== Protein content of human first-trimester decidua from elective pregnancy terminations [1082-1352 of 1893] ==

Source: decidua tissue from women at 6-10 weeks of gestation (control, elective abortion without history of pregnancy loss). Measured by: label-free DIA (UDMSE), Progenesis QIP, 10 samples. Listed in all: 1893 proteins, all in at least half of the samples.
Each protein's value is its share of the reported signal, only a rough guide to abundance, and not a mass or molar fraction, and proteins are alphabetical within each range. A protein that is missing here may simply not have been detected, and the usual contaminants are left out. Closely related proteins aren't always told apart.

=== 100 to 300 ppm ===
ABHD12B
ACP1
AK5
AKR7A2
AOC3/AOC2
AP2S1
ARF4
ARF5/ARF6/ARL4D/…
ATP1A2
AZU1
C1R
C1S
C8B
CAMK2B/CAMK2G
CAND1
CCDC171
CCDC57
CD276
CDAN1
CNN2
CNTNAP4
CYP19A1
DNAJC10
DNAJC11
ECM1
EHD1
EMILIN3
EPB41
ERLIN2
ERO1A
ETFA
EXT1
GRB2
GSK3B
HACD3
HADH
HDGF
HIBADH
HMGB1
HSP90AB2P
IFI16
ITGA2B
KATNAL2
KHDRBS1
LRRC15
MAP7
MARCKS
MLEC
MRC2
MRPS18B
MYOM2
NCAPH2
NPHP3
NUMA1
OTUB1
P3H1
PABPC4
PALLD
PANK2
PAPSS1
PARVA
PCBP3
PDHB
PIP4K2A
PKN1
PREX2
PRF1
PTGES3
PURB
RBP1
RFTN1
SERPINF2
SF3B3
SKP1
SLC25A13
SLC25A31
SNRPD3
SNX3
SSB
ST13
STOML3
SUMO3/SUMO2/SUMO4
TBC1D25
TCP10L2
TENT5A
TNNI1
TRA2B
TUBA4A
TXNL1
USO1
VPS26A
ZGRF1

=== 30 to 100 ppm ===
ACOT9
ACSL5
ACTBL2
AFP
AK3
ANXA13
ARL8A
ARMCX4
ARPC3
ASAP2
ASPH
ATG3
ATP1A4
ATP5IF1
ATPSCKMT
BLTP3A
C16orf87
C1QBP
CALM1/CALM2/CALM3
CAMK2D/CAMK2A
CARHSP1
CBL
CBR1
CCDC144A/CCDC144BP
CCDC144CP
CCDC170
CCNE2
CEBPB
CENPO
CLIC4
CNGA4
COMT
CORO1B
COX5A
CROCC2
CSNK2A1/CSNK2A3
CSTB
CTSA
CTSZ
CUL4A
CYBB
CYCS
DDRGK1
DDX3Y
DEF6
DHX15
DIXDC1
DLC1
DNA2
DNPEP
DTNB
EIF2S1
EIF2S3B
EIF3CL/EIF3C
EIF4A3
EIF6
ELANE
ERGIC1
ETHE1
EXOC4
FABP5
FAM3C
FBLN5
FDXR
FER1L4
FLOT1
FSTL1
GARS1
GCK
GGT2P
GLUD2
GNAL
GOLGA1
GORASP2
GTF3C1
GUSB
GZF1
H2AZ1/H2AZ2
HAPSTR1
HEATR5B
HNRNPA1L2
HNRNPAB
HSP90AB4P
HSPA6
HSPA7
HTRA1
HTRA4
IDH3A
IGHD
IGHV1-46/IGHV1-69D/IGHV1-3/…
IKBIP
ITGA6
KARS1
KIF5A
LDHAL6B
LGALS9C/LGALS9
MBD6
MELTF
MEN1
MROH9
MYH6
MYL1
MYL4
NAP1L1
NARS1
NEK1
NONO
PCDH17
PCYT1A
PDXK
PGLS
PLTP
PON1
PPP1CB
PRMT1
PRPF6
PSG4
PSG9
PSMB2
PSMC1
PSMC5
PSMC6
RAB1B/RAB1C
RAB31/RAB22A
RAB3D
RAB43
RAB4A
RAC1/RAC3
RAC2
RCC1
RHOC
RICTOR
RPL27
RPL29
RPL36A/RPL36AL
S100A13
SAMD9
SCARA5
SCCPDH
SDHB
SERPINB6
SERPINE1
SERPINE2
SIRPD
SLC25A5
SLC25A6
SLC44A1
SNRPB/SNRPN
SPR
SRI
SRSF2
STAG1
TAP1
TBC1D5
TGOLN2
THRAP3
TINAGL1
TMEM198
TMOD3
TOLLIP
TOMM70
TP53I3
TPM1
TRPV5
TSPAN8
TUBB1
TUBB2A
TUBB6
TULP1
U2AF2
UBE2N/UBE2NL
VDAC3
VWA1
WASL
XPNPEP1
YWHAG
ZFC3H1
ZNF394
ZNF674